== PF3D7_1321400 (Palmitoyltransferase) in Plasmodium falciparum ==

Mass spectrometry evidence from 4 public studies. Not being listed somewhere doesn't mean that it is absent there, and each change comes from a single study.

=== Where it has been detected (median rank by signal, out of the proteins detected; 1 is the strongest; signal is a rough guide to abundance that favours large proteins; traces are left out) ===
* asexual blood stage (Plasmodium falciparum with Homo sapiens) — no. 1700 of 5900 (1 study)
* cultured cells — no. 1900 of 3800 (2 studies, 1300 to 2500)
* gametocytes — no. 2000 of 4300 (1 study)
* cultured cells (Plasmodium falciparum with Homo sapiens) — no. 1600 of 2500 (1 study)